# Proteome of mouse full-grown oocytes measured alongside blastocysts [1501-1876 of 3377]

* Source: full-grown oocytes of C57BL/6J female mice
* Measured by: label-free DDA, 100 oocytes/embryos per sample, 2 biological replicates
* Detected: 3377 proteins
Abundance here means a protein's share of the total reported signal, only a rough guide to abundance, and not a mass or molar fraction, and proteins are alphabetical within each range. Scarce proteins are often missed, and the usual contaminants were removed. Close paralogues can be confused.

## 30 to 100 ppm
* Abhd10
* Acot13
* Acot9/Acot10
* Actr1b
* Acyp1
* Adrm1
* Agr3
* Aldh5a1
* Alg1
* Amacr
* Ankle2
* Ankrd27
* Ankrd44
* Anp32a
* Arpc1a
* Aspm
* Atg12
* Atp6v1d
* Aven
* Bola1
* Bub1
* Cc2d1b
* Cdh1
* Chmp5
* Cks2
* Cnot2
* Cnot3
* Coro7
* Cox6a1
* Cox7c
* Cpsf2
* Cpsf3
* Csad
* Csnk2a2
* Csrp2
* Ctsb
* Cutc
* Cyfip1
* Dazap1
* Dctn4
* Dera
* Dhrs1
* Dnajb1
* Drg1
* Echdc1
* Ehd1
* Eif2b1
* Eif2b2
* Eif2b5
* Eif4a2
* Emc8
* Enpp5
* Epb41l5
* Erlin2
* Exoc1
* Faf1
* Fasn
* Fau
* Gale
* Get4
* Glo1
* Gpat2
* Gpx4
* Gtsf1
* Hbs1l
* Hccs
* Hectd3
* Hgs
* Hsbp1
* Hsd17b7
* Ifit1
* Ift22
* Iscu
* Itm2b
* Kdm1b
* Kiaa2013
* Lsm6
* Mat1a
* Meak7
* Men1
* Mesd
* Mpst
* Mrpl12
* Mtfr1l
* Mtrex
* Naa10
* Nae1
* Nckap1
* Ndufb11
* Ndufb5
* Ndufs6
* Nfu1
* Nif3l1
* Nlrp9c
* Nmt1
* Npc1
* Oga
* Optn
* Pafah1b2
* Palm3
* Pdp1
* Pex11b
* Pip4k2c
* Pla2g15
* Plk1
* Pmm2
* Pmpcb
* Ppih
* Ppm1a
* Ppm1f
* Ppp2r2a
* Prodh
* Pter
* Pttg1
* Q91V76 (Ester hydrolase C11orf54 homolog)
* Rab38
* Rab4b
* Rab8a
* Rae1
* Rai14
* Ranbp2
* Rfc2
* Rictor
* Rida
* Rnf14
* Rnf141
* Rnf25
* Rrm2
* Rtn3
* Sall4
* Sar1b
* Scamp5
* Sdc1
* Sdf2
* Sec61a1
* Sec63
* Sephs2
* Serpinb6
* Serpinh1
* Serpini1
* Sf3a1
* Sirt5
* Slc16a3
* Slc25a1
* Slc25a10
* Slc45a3
* Snap23
* Snap47
* Snrnp40
* Snrpd2
* Snx18
* Specc1l
* Spg7
* Spry4
* Srpk1
* Srpra
* Stambp
* Tcea1
* Tfb1m
* Tial1
* Timm50
* Tmed3
* Tmem43
* Tmod3
* Tomm40
* Tra2b
* Trappc3
* Ttc9c
* Tubg1/Tubg2
* Twf1
* Ube2a
* Ube2z
* Ufd1
* Uqcc2
* Uqcrh
* Usp47
* Vipas39
* Vma12
* Vma21
* Vps13a
* Wdr37
* Wdtc1
* Xpo5
* Zfyve26

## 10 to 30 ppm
* Abcb6
* Abcc1
* Acaa1b
* Acacb
* Acad10
* Acad9
* Ahcyl1
* Aktip
* Alyref
* Anxa2
* Ap3m1
* Apip
* Arfgef1
* Arl6ip1
* Atp1b1
* Atp6v0a1
* Bcap29
* Bcl2l13
* Brk1
* Bub1b
* Cadm1
* Capns1
* Ccdc124
* Cd36
* Cdc42bpb
* Cdc42se2
* Cds1
* Celf1
* Chd4
* Cirbp
* Clcc1
* Clns1a
* Cnot10
* Cog7
* Cox6c
* Cpox
* Csnk1a1
* Cstb
* Cuta
* Cyp11a1
* Cyrib
* Cyth2
* Dazl
* Dctn3
* Dgat1
* Dkc1
* Dnajc11
* Dnajc5
* Dock9
* Dpcd
* Dr1
* Dtymk
* Dusp12
* Eif2b4
* Elavl1
* Entpd2
* Erh
* Etfdh
* Fam114a2
* Fars2
* Fdps
* Flad1
* Fmr1
* Fut11
* Gak
* Galk1
* Gga3
* Gid8
* Gnrh1
* Golga5
* Haus8
* Hdac2
* Hm13
* Htt
* Iap
* Ipcef1
* Isca1
* Jam3
* Kctd3
* Knstrn
* Kpna3
* Kras
* Lama2
* Lig1
* Lmnb1
* Lrrfip1
* Lrrfip2
* Lsm8
* Lztfl1
* Mad2l1
* Magi1
* Map2k1
* Map3k19
* Mark2
* Mcfd2
* Mdm4
* Med28
* Metap1
* Mrpl22
* Mtdh
* Mtmr3
* Mtmr9
* Mtr
* Myo1c
* Myo5a
* Naa11
* Nat14
* Ndufa13
* Ndufa3
* Ndufa6
* Ndufb4
* Ndufb9
* Ndufs4
* Necap1
* Nme1
* Npc2
* Nudt2
* Nup35
* Nup54
* Pacs1
* Patj
* Pdk3
* Pigk
* Pitpnb
* Pkp4
* Pla2g12a
* Pld3
* Polr2c
* Polr2i
* Ppa2
* Ppif
* Ppil1
* Ppp1cc
* Ppp6r3
* Prkaa1
* Prkab1
* Ptges2
* Ptma
* Rab27a
* Ranbp9
* Rbmxl1
* Reep5
* Rmdn1
* Romo1
* Rpap3
* Rpl36
* Samhd1
* Sbds
* Scamp2
* Sec22a
* Sec23ip
* Sec61g
* Sema7a
* Sf3b1
* Sh3glb1
* Slc44a1
* Slc7a5
* Slc7a6os
* Smarcc1
* Snrpd1
* Srp68
* Ssbp1
* Ssr4
* Stau1
* Stbd1
* Sympk
* Synj2bp
* Tamm41
* Tpm4
* Trappc11
* Trappc13
* Trip13
* Tsnax
* Tubal3
* Twf2
* Txndc9
* Txnrd3
* Ube4b
* Ubr2
* Ugdh
* Uqcrb
* Uqcrq
* Usp24
* Vcpip1
* Vcpkmt
* Vps45
* Wdr13
* Wdr48
* Wdr53
* Ykt6
* Zfpl1
* Zzef1